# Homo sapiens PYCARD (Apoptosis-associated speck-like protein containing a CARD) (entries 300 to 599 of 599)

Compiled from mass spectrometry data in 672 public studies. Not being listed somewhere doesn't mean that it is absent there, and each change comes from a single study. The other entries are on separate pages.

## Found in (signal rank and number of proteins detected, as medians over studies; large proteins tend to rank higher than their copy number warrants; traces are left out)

* brown adipocytes: #1700 of 3100 (1 study)
* HSB-2 cells: #1800 of 3300 (1 study)
* Burkitt lymphoma tumor: #2200 of 4900 (1 study)
* A549 cells (Homo sapiens with Human adenovirus C serotype 5): #2400 of 5600 (1 study)
* trophectoderm-like cells: #3000 of 8600 (1 study)
* mammary xenograft tumor (Homo sapiens with Mus musculus): #2900 of 8100 (1 study)
* ALL-SIL cells: #1900 of 3300 (1 study)
* podocytes: #1600 of 2400 (1 study)
* KBM-7 cells: #2800 of 7500 (1 study)
* carotid atherosclerotic plaque: #2200 of 4400 (1 study)
* dermal microvascular endothelial cells: #2600 of 6500 (1 study)
* gingival fibroblasts (Homo sapiens with Human alphaherpesvirus 1): #2400 of 5200 (1 study)
* skin fibroblasts: #2100 of 4100 (6 studies, 1200 to 2600)
* OE19 cells: #1900 of 3200 (1 study)
* ME-1 cells: #2500 of 5800 (1 study)
* MDA-MB-468 cells: #2500 of 5600 (5 studies, 1400 to 3900)
* OE33 cells: #2000 of 3700 (1 study)
* melanoma tumor: #1800 of 2700 (1 study)
* lung microvascular endothelial cells: #2300 of 4600 (1 study)
* liver: #2300 of 4800 (17 studies, middle half 1900 to 2700)
* umbilical vein endothelial cells: #2600 of 5900 (3 studies, 2100 to 2700)
* COR-L24 cells: #3100 of 8500 (1 study)
* liver sinusoidal endothelial cells: #2800 of 6800 (1 study)
* iris: #1800 of 2800 (1 study)
* exocrine pancreas: #2600 of 5800 (2 studies, 2100 to 3100)
* pancreas: #2700 of 6300 (2 studies, 2000 to 3400)
* pleura: #2500 of 5500 (1 study)
* prostate: #2300 of 4700 (2 studies, 1400 to 3300)
* cancer-associated fibroblasts: #2800 of 6400 (1 study)
* LM2 cells: #3000 of 7400 (1 study)
* HFFF2 cells: #2800 of 6700 (1 study)
* tumor: #2700 of 6200 (1 study)
* exocrine pancreas parenchyma: #2700 of 5900 (1 study)
* Calu-3 cells (Homo sapiens with Severe acute respiratory syndrome coronavirus 2): #3000 of 7400 (4 studies, 2500 to 5100)
* mesenchymal stem cells: #2100 of 3300 (1 study)
* gastric cancer cell lines: #3100 of 7500 (1 study)
* GP2d cells: #2900 of 6700 (1 study)
* pericytes: #2900 of 6500 (1 study)
* HPAC cells: #2800 of 6100 (1 study)
* Huh1 cells: #2800 of 5900 (2 studies, 2400 to 3100)
* embryonic stem cells: #3300 of 8100 (4 studies, 2600 to 6300)
* embryoid bodies: #2500 of 4700 (1 study)
* T47D cells: #2500 of 4800 (2 studies, 1800 to 3300)
* SQ20B cells: #2100 of 3200 (1 study)
* H226 cells: #2100 of 3100 (1 study)
* bone marrow mesenchymal stem cells: #2700 of 5500 (2 studies, 2200 to 3200)
* paraganglioma: #2200 of 3500 (1 study)
* iPSC-derived neurons: #2900 of 6300 (2 studies, 2300 to 3500)
* foreskin fibroblasts: #2600 of 5100 (2 studies, 1600 to 3700)
* stem cell-derived islets: #2500 of 4700 (1 study)
* ovary: #2200 of 3600 (2 studies, 1400 to 3100)
* DAOY cells: #2900 of 5900 (2 studies, 2700 to 3000)
* WM239A cells: #3200 of 7200 (1 study)
* spleen: #2100 of 3200 (1 study)
* bone marrow mesenchymal stromal cells: #2900 of 5800 (1 study)
* right atrium: #2800 of 5300 (1 study)
* PC-3 cells: #3300 of 7200 (4 studies, 3000 to 3800)
* SW1990 cells: #3200 of 7000 (1 study)
* LS180 cells: #4000 of 11000 (1 study)
* giant cell tumor of bone cells: #3300 of 7000 (1 study)
* blood platelets: #2400 of 3700 (2 studies, 2200 to 2500)
* ovarian carcinoma: #2600 of 4400 (1 study)
* T2 cells: #2700 of 4700 (1 study)
* OCI-Ly1 cells: #3500 of 7900 (1 study)
* kidney tubulointerstitium: #3300 of 6800 (1 study)
* 1321N1 cells: #4100 of 11000 (1 study)
* TT cells: #3600 of 8100 (1 study)
* tumor pericytes: #3000 of 5600 (1 study)
* CCRF-CEM cells: #2400 of 3600 (1 study)
* brain microvascular endothelial cells: #2800 of 4700 (4 studies, 2000 to 2900)
* Panc 10.05 cells: #3000 of 5500 (1 study)
* aortic smooth muscle cells: #3000 of 5300 (1 study)
* K562 cells: #3200 of 6200 (16 studies, middle half 1700 to 3800)
* left atrium: #3000 of 5300 (1 study)
* meibomian gland carcinoma cells: #2500 of 3800 (1 study)
* craniopharyngioma: #2500 of 3600 (1 study)
* femoral artery: #2500 of 3600 (1 study)
* dermal lymphatic endothelial cells: #2800 of 4600 (1 study)
* liver spheroids: #3200 of 5900 (1 study)
* cancer cell lines: #3400 of 6600 (1 study)
* granulosa cells: #3000 of 5200 (2 studies, 2900 to 3100)
* SU.86.86 cells: #3700 of 7900 (1 study)
* N/TERT-1 keratinocytes: #3500 of 6900 (1 study)
* 451Lu cells: #2700 of 4000 (1 study)
* endothelial cells: #2800 of 4300 (1 study)
* pluripotent stem cells: #3200 of 5600 (1 study)
* cultured cancer cells: #3900 of 8300 (1 study)
* LPS141 cells: #3500 of 6600 (1 study)
* MDA-MB-231 cells: #3500 of 6400 (15 studies, middle half 2500 to 4100)
* HepG2 cells: #3900 of 7800 (7 studies, 1800 to 4900)
* HCCLM3 cells: #3400 of 5800 (1 study)
* choroid plexus organoids: #3500 of 6300 (1 study)
* proximal tubular epithelial cells: #3500 of 6400 (1 study)
* K029A cells: #3600 of 6600 (1 study)
* NIH:OVCAR-3 cells: #3100 of 4900 (1 study)
* glioblastoma: #4100 of 8300 (2 studies, 3100 to 5200)
* medulloblastoma: #4000 of 7700 (2 studies, 3400 to 4500)
* heart left ventricle: #3800 of 6800 (2 studies, 3200 to 4400)
* brain: #3300 of 5100 (1 study)
* JeKo-1 cells: #3500 of 5500 (1 study)
* iPSC-derived cardiomyocytes: #4900 of 11000 (1 study)
* bone marrow plasma cells: #3600 of 5900 (1 study)
* THP-1 macrophages (Homo sapiens with Vaccinia virus): #4000 of 7200 (1 study)
* CD34+ hematopoietic stem/progenitor cells: #3900 of 7000 (1 study)
* HEL92.1.7 cells: #3600 of 5800 (1 study)
* LX-2 cells: #4100 of 7300 (2 studies, 4100 to 4200)
* myocardium: #3800 of 6000 (1 study)
* HAP1 cells: #4300 of 7900 (4 studies, 2300 to 6400)
* kidney cortex: #3900 of 6200 (1 study)
* stem cell-derived cerebral organoids: #3700 of 5600 (1 study)
* mesangial cells: #4100 of 6800 (1 study)
* A549 cells (Homo sapiens with Simian adenovirus Y25 with Severe acute respiratory syndrome coronavirus 2): #4000 of 6400 (1 study)
* low-grade serous ovarian carcinoma cell lines: #3700 of 5500 (1 study)
* Merkel cell carcinoma xenograft tumor (Homo sapiens with Mus musculus): #5200 of 11000 (1 study)
* MRC-5 cells: #3900 of 5900 (1 study)
* medulloblastoma tumor: #4600 of 8300 (1 study)
* osteosarcoma cells: #4300 of 7100 (1 study)
* iPSC-derived myoblasts: #3900 of 5700 (1 study)
* MRC-5 cells (Homo sapiens with Simian adenovirus Y25 with Severe acute respiratory syndrome coronavirus 2): #4000 of 5900 (1 study)
* cultured adipocytes: #4000 of 6000 (1 study)
* cerebral organoids: #4100 of 6100 (1 study)
* KG-1a cells: #4100 of 6000 (1 study)
* lymphoma cell lines: #5000 of 9100 (1 study)
* HFFF2 cells (Homo sapiens with Human betaherpesvirus 5): #4400 of 6800 (1 study)
* 1BR3-hTERT cells: #4600 of 7400 (1 study)
* HEK293 cells: #5600 of 11000 (1 study)
* pancreatic neuroendocrine neoplasm: #4500 of 7000 (1 study)
* ARPE-19 cells: #4900 of 8300 (1 study)
* kidney tubular epithelial cells: #5200 of 9200 (1 study)
* OPM-2 cells: #5000 of 8100 (1 study)
* LS1034 cells: #5100 of 7900 (1 study)
* MEG-01 cells: #5000 of 7400 (1 study)
* pancreatic islets: #4800 of 6900 (1 study)
* renal proximal tubular epithelial cells: #5100 of 7500 (1 study)
* renal proximal tubular epithelial cells (Homo sapiens with BK polyomavirus): #5100 of 7500 (1 study)
* MIA PaCa-2 cells: #5500 of 8600 (1 study)
* Huh7 cells: #7000 of 11000 (1 study)
* HCT116 cells: #7400 of 11000 (1 study)

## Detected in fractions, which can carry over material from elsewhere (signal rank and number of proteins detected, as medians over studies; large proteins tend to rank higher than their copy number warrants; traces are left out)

* neutrophils, cytosol: #140 of 1500 (1 study)
* THP-1 cells, culture medium: #220 of 2000 (1 study)
* monocyte-derived macrophages, culture medium: #190 of 930 (1 study)
* SW480 cells, culture medium: #580 of 5100 (1 study)
* U937 cells, culture medium: #440 of 2100 (1 study)
* THP-1 macrophages, culture medium: #340 of 1200 (1 study)
* stomach, ultrafiltrate below 10 kDa: #410 of 1700 (1 study)
* skin, cellular extract: #430 of 1500 (1 study)
* HBEC34-KT cells, culture medium: #800 of 5000 (1 study)
* lung, soluble fraction: #660 of 2300 (1 study)
* BEAS-2B cells, cytoplasm: #880 of 3800 (1 study)
* naive pluripotent stem cells, chromatin: #1100 of 5600 (1 study)
* engineered vascular tissue, soluble extract: #1700 of 8100 (1 study)
* LS1034 cells, culture medium: #1400 of 5700 (1 study)
* IMR-90 cells, soluble fraction: #1600 of 7100 (1 study)

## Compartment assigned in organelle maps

* cytosol: NCI-H1568 cells, NCI-H2009 cells, SGBS adipocytes, CFBE41o- cells, A549 cells

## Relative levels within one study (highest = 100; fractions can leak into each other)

* haematopoietic and lymphoid cancer cell lines 100, stomach cancer cell lines 83, pancreas cancer cell lines 53, large intestine cancer cell lines 49, down to endometrium cancer cell lines 8
* LCC2 cells 100, MCF7 cells 92, HCC1937 cells 78, HCC70 cells 48, down to SK-BR-3 cells 18
* HCC38 cells 100, MCF7 cells 94, SUM149PT cells 47, HCC1419 cells 31, down to MDA-MB-157 cells 11
* HCC1937 cells 100, SUM185PE cells 96, MDA-MB-468 cells 88, MDA-MB-453 cells 83, down to BT-549 cells 20
* Kupffer cells 100, liver sinusoidal endothelial cells 12, hepatic stellate cells 2
* foreskin fibroblasts 100, induced pluripotent stem cells 94, embryoid bodies 32
* induced pluripotent stem cells 100, HT-29 cells 68, RKO cells 7
* foreskin fibroblasts 100, embryonic stem cells 97, embryoid bodies 40
* Caki-2 cells 100, ACHN cells 39
* MV4-11 cells 100, MOLM-13 cells 97, OCI-AML2 cells 88, OCI-AML3 cells 79, down to KG-1a cells 2
* SK-MEL-3 cells 100, G-361 cells 65, RPMI-7951 cells 37, SH-4 cells 19, down to SK-MEL-1 cells 10
* Kasumi-10 cells 100, COG-LL-356h cells 73, COG-LL-332h cells 71, 380 cells 67, down to Jurkat cells 35
* KYSE-270 cells 100, COR-L24 cells 67, TT cells 48, SU.86.86 cells 42
* foreskin fibroblasts 100, embryonic stem cells 41, 2102Ep cells 22
* NUGC cells 100
* CAL-33 cells 100, SK-N-AS cells 15, HEK293T cells 15, Jurkat cells 12
* stromal vascular fraction 100, white adipose tissue 29
* SNU-387 cells 100, HuH-1 cells 27, PH5CH hepatocytes 27, HepG2 cells 17, down to Huh7 cells 1
* MCF7 cells 100, K562 cells 8, A431 cells 6, LPS141 cells 6, down to NCI-H1975 cells 1
* PANC-1 cells 100, AsPC-1 cells 54, HPAC cells 44, Panc 10.05 cells 35, down to SW1990 cells 34
* SNU-387 cells 100, PH5CH-LTm cells 28, HuH-1 cells 28, PH5CH cells 27, down to Huh7 cells 1
* NCI-H23 cells culture medium 100, NCI-H1437 cells culture medium 31
* CaOV3 cells 100, NIH:OVCAR-3 cells 24
* NOMO-1 cells 100, MOLM-16 cells 41, K562 cells 16

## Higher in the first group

* gefitinib (48 h) vs untreated, both with control siRNA [human A431 epidermoid carcinoma cells]: 1.4x (n=3)
* bleomycin (60 ug/mL, 72 h) vs DMSO control [human A549 lung adenocarcinoma cells]: 1.9x (n=5)
* cisplatin vs dimethylformamide vehicle [human A549 lung carcinoma cells]: 1.6x (n=5)
* 24 h after induction vs uninduced, both DMSO vehicle [chromatin fraction of human BLaER1 cells]: 2.8x (n=3)
* COVID-19 patients vs healthy controls [high-abundance-protein-depleted serum from adult humans]: 1.5x (n=7)
* triple-negative breast tumor vs matched adjacent non-tumor tissue [surgically resected breast tissue from patients with triple-negative breast cancer]: 1.8x (n=9)
* SARS-CoV-2 infection (24 h) vs mock [human Calu-3 cells]: 2.4x (n=3)
* TWS119 (7 µmol/L) vs DMSO [chronically stimulated human primary CD8+ T cells expanded in culture]: 2x (n=3)
* neoplastic parenchyma vs histologically healthy acinar parenchyma [microdissected parenchymal regions of pancreas from pancreatic ductal adenocarcinoma patients]: 2.4x (n=9)
* HNF4A DNA-binding domain deletion vs wild type, at day 9 [hepatic progenitor cells (day 9 of differentiation) derived from human embryonic stem cells]: 2.2x (n=4)
* Inflachromene (5 days) vs untreated [proliferative early-passage human IMR90 lung fibroblasts]: 2.3x (n=3)
* aneurysm tissue without thrombus vs control aorta [infrarenal abdominal aorta tissue from human adults]: 3.6x (n=5)
* hypoxia (1% O2, 48 h) then 5-day normoxic recovery vs normoxia at day 25 [iPSC-derived kidney organoids at day 25 of differentiation]: 2x (n=4)
* lymphocyte-rich hepatocellular carcinoma vs adjacent normal tissue [formalin-fixed paraffin-embedded liver tissue from patients with hepatocellular carcinoma]: 2.3x (n=13)
* autoimmune hepatitis vs metabolic dysfunction-associated steatotic liver disease [liver tissue of adults]: 1.5x (n=15)
* CD44 siRNA knockdown vs control [human MDA-MB-231 breast cancer cells]: 1.4x (n=3)
* palbociclib (7 days) vs DMSO, in serum-containing medium [human MDA-MB-231 breast cancer cells]: 1.4x (n=2)
* palbociclib (7 days) vs DMSO, serum-free medium for the last 24 h [human MDA-MB-231 breast cancer cells]: 1.4x (n=3)
* palbociclib (7 days) vs DMSO [serum-free culture medium of human MDA-MB-231 breast cancer cells]: 1.4x (n=3)
* MDA-MB-231 triple-negative breast cancer cells vs non-tumorigenic MCF-10A cells [human MDA-MB-231 breast cancer cells vs human MCF-10A breast epithelial cells]: 4.5x (n=9)
* formalin-fixed paraffin-embedded vs fresh frozen preservation [WHO grade I meningioma tumour tissue from patients]: 2.3x (n=8)
* radioresistant OE33R vs parental radiosensitive OE33P [human OE33 oesophageal adenocarcinoma cells]: 2.2x (n=4)
* RMC-7977 (168 h) vs DMSO [human PANC-1 pancreatic cancer cells]: 2x (n=3)
* pancreatic ductal adenocarcinoma vs normal [formalin-fixed paraffin-embedded pancreas tissue from people]: 4x (n=9)
* long-term zinc treatment vs untreated [human PC-3 prostate cancer cells]: 3.4x (n=3)
* signet ring carcinoma cells vs non-cancerous epithelial cells [laser-microdissected cells from formalin-fixed prostate tissue of a patient with signet ring cell carcinoma]: 2.7x (n=3)
* 3D culture vs 2D culture [human SK-HEP-1 hepatocellular carcinoma cells]: 1.6x (n=4)
* periprosthetic joint infection vs non-infectious arthroplasty failure [sonicate fluid from arthroplasty components removed at revision surgery from people]: 2.5x (n=24)
* primary ciliary dyskinesia vs cystic fibrosis before therapy [sputum of adults and adolescents]: 1.7x (n=29)
* postoperative leakage vs no leakage, day 3 after surgery [postoperative abdominal drain fluid from patients after pancreatic surgery]: 1.6x (n=14)
* early-onset Alzheimer's disease vs age-matched cognitively unimpaired younger controls [post-mortem middle temporal lobe grey matter from human donors]: 1.5x (n=11)
* Semliki Forest virus infection vs mock [human THP-1 cells]: 1.8x (n=4)
* squamous cell carcinoma vs basal cell carcinoma [tumour interstitial fluid from human skin tumour biopsies]: 1.8x (n=7)
* CKD stage 5 vs CKD stage 1 [urine of adult people]: 9x (n=9)

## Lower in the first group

* 22Rv1 prostate cancer cells vs benign RWPE-1 cells, both in MEM [human 22Rv1 prostate cancer cells vs human RWPE-1 benign prostate epithelial cells]: quantified only in RWPE-1 MEM (n=3)
* SARS-CoV-2 infection (24 h) vs uninfected [human A549-ACE2 cells]: 1.6x (n=2)
* TGS1 knockdown vs control shRNA [human acute myeloid leukaemia cells]: 2.1x (n=3)
* about 31-33 weeks vs about 26 weeks of gestation [albumin-depleted amniotic fluid from pregnant women]: 1.7x (n=7)
* EBV infection (2 days) vs uninfected [primary B cells isolated from human peripheral blood and cultured]: 2.3x (n=3)
* EBV infection (4 days) vs uninfected [primary B cells isolated from human peripheral blood and cultured]: 2.6x (n=3)
* EBV infection (7 days) vs uninfected [primary B cells isolated from human peripheral blood and cultured]: 1.9x (n=3)
* BT-549 triple-negative breast cancer cells vs non-tumorigenic MCF-10A cells [human BT-549 breast cancer cells vs human MCF-10A breast epithelial cells]: 1.6x (n=9)
* 48 h after BCR stimulation vs before stimulation [primary chronic lymphocytic leukemia B cells from peripheral blood of patients, cultured ex vivo]: 1.5x (n=6)
* 96 h after BCR stimulation vs before stimulation [primary chronic lymphocytic leukemia B cells from peripheral blood of patients, cultured ex vivo]: 2.2x (n=6)
* cortical organoids (IDMA medium) vs undifferentiated iPSCs [10-week cortical organoids differentiated from human induced pluripotent stem cells vs human induced pluripotent stem cells (UCLiOO017-A-1 line)]: quantified only in iPSC (n=3)
* rosiglitazone vs solvent control [adipocytes differentiated in culture from stromal vascular fraction cells of human subcutaneous adipose tissue]: 2x (n=7)
* embryoid bodies vs iPSCs [embryoid bodies differentiated from human hi12 iPSCs vs human hi12 induced pluripotent stem cells]: 2.9x (n=3)
* embryoid body differentiation vs undifferentiated stem cells [embryoid bodies differentiated from human H9 embryonic stem cells vs human H9 embryonic stem cells]: 2.5x (n=3)
* polychromatophilic stage vs late basophilic stage [FACS-sorted erythroid cells from in vitro differentiation of human CD34+ hematopoietic stem and progenitor cells]: 2.3x (n=4)
* PNPLA3-I148M vs wild-type PNPLA3 [human Hep3B hepatoma cells with endogenous PNPLA3 (HiBiT-tagged)]: 1.6x (n=8)
* HCMV infection (72 h) vs mock, in wild-type cells [human HFF-1 foreskin fibroblasts]: 1.5x (n=4)
* HCMV infection (72 h) vs mock, in ZAP knockout cells [human HFF-1 foreskin fibroblasts]: 1.5x (n=4)
* Ngn2-induced neurons (18 days) vs hiPSCs [human hiPSC-derived Ngn2-induced neurons vs human hiPSCs]: 11x (n=2)
* differentiation time point 10 vs time point 1 [human iPSC-derived NGN2-induced glutamatergic neurons]: 7x (n=2)
* day 1 vs day 0 of neuronal differentiation [H9 human embryonic stem cells differentiating into induced neurons by NGN2 induction]: 1.6x (n=2)
* day 2 vs day 0 of neuronal differentiation [H9 human embryonic stem cells differentiating into induced neurons by NGN2 induction]: 2.9x (n=2)
* day 4 vs day 0 of neuronal differentiation [H9 human embryonic stem cells differentiating into induced neurons by NGN2 induction]: 7.7x (n=2)
* day 6 vs day 0 of neuronal differentiation [H9 human embryonic stem cells differentiating into induced neurons by NGN2 induction]: 23x (n=2); this study has 3 more such comparisons
* 9 days of differentiation vs undifferentiated iPSCs [human iPSC-derived NGN2-induced glial-free excitatory neurons (igNeurons) differentiated from iPSCs]: quantified only in iPSC day 0 (n=3)
* day 40 neurons vs undifferentiated iPSCs [human iPSC-derived NGN2-induced glial-free excitatory neurons (igNeurons) differentiated from iPSCs]: quantified only in iPSC day 0 (n=3)
* day 7 of neuronal induction vs undifferentiated iPSCs [human iPSC-derived cells carrying doxycycline-inducible NGN2, cultured feeder-free]: 17x (n=3)
* day 14 of neuronal induction vs undifferentiated iPSCs [human iPSC-derived cells carrying doxycycline-inducible NGN2, cultured feeder-free]: 37x (n=3)
* iPSC 201B7 vs parental dermal fibroblasts [human induced pluripotent stem cells 201B7 vs human dermal fibroblasts HDF1388 in culture]: 2.1x (n=3)
* IFNγ plus LPS (48 h) vs untreated [macrophages differentiated from human induced pluripotent stem cells]: 1.6x (n=3)
* day 10 of neuronal differentiation vs undifferentiated iPSCs [human KOLF2.1J iPSCs differentiated into neurons in culture]: 7x (n=5)
* day 1 vs day 0 of doxycycline-induced NGN3 differentiation [human NGN3-inducible iPSC-derived neurons (NGN3m line) differentiated in culture]: 1.6x (n=3)
* day 3 vs day 0 of doxycycline-induced NGN3 differentiation [human NGN3-inducible iPSC-derived neurons (NGN3m line) differentiated in culture]: 5x (n=3)
* day 5 vs day 0 of doxycycline-induced NGN3 differentiation [human NGN3-inducible iPSC-derived neurons (NGN3m line) differentiated in culture]: quantified only in Day 0 (n=3)
* day 5 vs day 3 of doxycycline-induced NGN3 differentiation [human NGN3-inducible iPSC-derived neurons (NGN3m line) differentiated in culture]: quantified only in Day 3 (n=3)
* day 4 of differentiation vs day 0 iPSCs [human Ff-I01 iPSCs differentiated into hepatocyte-like cells in 2D culture]: 6.4x (n=2)
* day 7 of differentiation vs day 0 iPSCs [human Ff-I01 iPSCs differentiated into hepatocyte-like cells in 2D culture]: 21x (n=3)
* day 9 of differentiation vs day 0 iPSCs [human Ff-I01 iPSCs differentiated into hepatocyte-like cells in 2D culture]: 25x (n=3)
* day 11 of differentiation vs day 0 iPSCs [human Ff-I01 iPSCs differentiated into hepatocyte-like cells in 2D culture]: 29x (n=3); this study has 3 more such comparisons
* chronic BRAF-inhibitor resistant vs parental, both DMSO-treated [human K029A melanoma cells]: 12x (n=3)
* differentiation day 4 (96 h) vs proliferating myoblasts (day -1) [immortalized human KM155C25 skeletal muscle satellite cells]: 1.3x (n=3)
* large cell neuroendocrine carcinoma vs adenocarcinoma [early-stage non-small cell lung cancer tumours]: 1.5x (n=10)
* M1 macrophages vs monocytes [monocyte-derived myeloid cells from healthy human blood donors vs monocytes from healthy human blood donors]: 2.7x (n=3)
* M2 macrophages vs monocytes [monocyte-derived myeloid cells from healthy human blood donors vs monocytes from healthy human blood donors]: 2.7x (n=3)
* doxycycline-induced expanded PABPN1 (Ala16) vs vehicle [cytosolic fraction of human MB135 myoblasts with inducible PABPN1 Ala16]: 1.6x (n=3)
* co-culture with MDA-MB-231 cells (24 h, Transwell) vs culture alone [human MCF7 breast cancer cells]: 1.5x (n=3)
* co-culture with neural progenitor cells vs spheroids alone [human MCF-7 breast cancer cells FACS-sorted from 3D spheroids]: 5.5x (n=4)
* tamoxifen-resistant (TAMR) vs parental, both serum-starved and unstimulated [human MCF7 breast cancer cells]: 3.7x (n=3)
* tamoxifen-resistant (TAMR) cells with 4-hydroxytamoxifen vs parental cells in normal medium [human MCF7 breast cancer cells]: 2.5x (n=3)
* 100 nM crenolanib vs DMSO control [extracellular vesicles secreted by human MOLM-14 acute myeloid leukemia cells]: 2x (n=3)
* 10 nM crenolanib plus 50 nM HPI-1 vs DMSO control [extracellular vesicles secreted by human MOLM-14 acute myeloid leukemia cells]: 2x (n=3)
* differentiation time point 10 vs time point 1 [human iPSC-derived patterned motor neurons]: 6.8x (n=2)
* day 10 vs day 1 of differentiation, without IGF1 [primary human myotubes differentiated in culture from skeletal muscle myoblasts in serum-free medium]: 2.4x (n=4)
* day 10 vs day 1 of differentiation, with IGF1 [primary human myotubes differentiated in culture from skeletal muscle myoblasts in serum-free medium]: 2.8x (n=4)
* DNMT3L knockout vs wild type [chromatin-enriched fraction of human H9 naive pluripotent stem cells]: 1.7x (n=3)
* PC3 prostate cancer cells vs benign RWPE-1 cells, both in MEM [human PC3 prostate cancer cells vs human RWPE-1 benign prostate epithelial cells]: 4x (n=3)
* rosiglitazone vs DMSO (8 days) [in vitro differentiated human SGBS adipocytes]: 2x (n=3)
* 2 days after wounding vs 1 day after wounding [full-thickness skin biopsies from leg wounds of healthy older adults]: 1.8x (n=14)
* abrocitinib 4 weeks vs before treatment, lesional skin [skin tape strips from adults with moderate-to-severe atopic dermatitis, abrocitinib arm]: 1.8x (n=11)
* leiomyosarcoma vs undifferentiated pleomorphic sarcoma [formalin-fixed paraffin-embedded soft tissue sarcoma tumours from patients]: 1.7x (n=10)
* 1 day vs 0 min of differentiation [human pluripotent stem cells differentiating into cerebral organoids]: 1.3x (n=4)
* 4 days vs 0 min of differentiation [human pluripotent stem cells differentiating into cerebral organoids]: 3.2x (n=4)
* 8 days vs 0 min of differentiation [human pluripotent stem cells differentiating into cerebral organoids]: 4.9x (n=4)
* SW620 vs SW480 cells [human SW620 colorectal adenocarcinoma cells vs human SW480 colorectal adenocarcinoma cells]: 1.7x (n=3)
* chronic vs acute stimulation at day 6 [in vitro stimulated primary human T cells]: 2.9x (n=3)
* chronic vs acute stimulation at day 8 [in vitro stimulated primary human T cells]: 5.3x (n=3)
* 20 nm ammonium gold nanoparticles (15 µg/mL, 24 h) vs untreated [undifferentiated human THP-1 monocytic cells]: 1.6x (n=3)
* PMA (24 h) vs untreated [human wild-type THP-1 cells]: 3.6x (n=4)
* PMA-differentiated M0 macrophages vs undifferentiated THP-1 monocytes [PMA-differentiated human THP-1 macrophages vs human THP-1 cells]: 2.1x (n=3)
* 2% DMSO vs N2B27 medium without DMSO [human naive pluripotent stem cells differentiated in 2D culture toward trophectoderm]: 1.7x

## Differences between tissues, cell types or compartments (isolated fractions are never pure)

* embryonal carcinoma cells vs foreskin fibroblasts [Homo sapiens]: 4.3x lower (n=3)
* primary adipocytes vs stromal vascular fraction [Homo sapiens]: 5.5x lower (n=7)
* immune-enriched vs tumor-enriched cellular neighborhood [archival FFPE triple-negative breast cancer tissue, laser-microdissected cellular neighborhoods]: 2.6x higher (n=4)
* nucleus vs cytosol, resting cells [Homo sapiens CD4+ T cells]: 4.2x lower (n=3)
* membrane/organelle fraction vs cytosol, resting cells [Homo sapiens CD4+ T cells]: 4.1x lower (n=3)
* embryonic stem cells vs foreskin fibroblasts [Homo sapiens]: 2.5x lower (n=3)
* fibroblasts vs embryonic stem cells [Homo sapiens]: 2.4x lower (n=3)
* HepG2 cells vs PH5CH hepatocytes [Homo sapiens]: 1.6x lower (n=3)
* HT-29 cells vs iPSCs [Homo sapiens]: 1.4x lower (n=3)
* hiPS cells vs HEK293 cells, both carrying inducible KRAB-dCas9 [Homo sapiens]: 37x higher (n=3)
* KURAMOCHI vs CAOV3 cells [Homo sapiens]: quantified only in CAOV3 (n=6)
* MCF-7 vs HEK293 cells [Homo sapiens]: 29x higher (n=3)
* monocytes vs CD8+ T cells [Homo sapiens]: 8.9x higher (n=4)
* islets vs exocrine tissue, non-pregnant [Homo sapiens]: 1.8x lower (n=6)
* RKO cells vs iPSCs [Homo sapiens]: 13x lower (n=3)
* skull vs vertebra [Homo sapiens]: 1.5x lower (n=15)
* fibroblast-like synoviocytes vs mesenchymal stromal cells [Homo sapiens]: 5.4x higher (n=5)
* whole adipose tissue vs stromal vascular fraction [Homo sapiens]: 3.3x lower (n=7)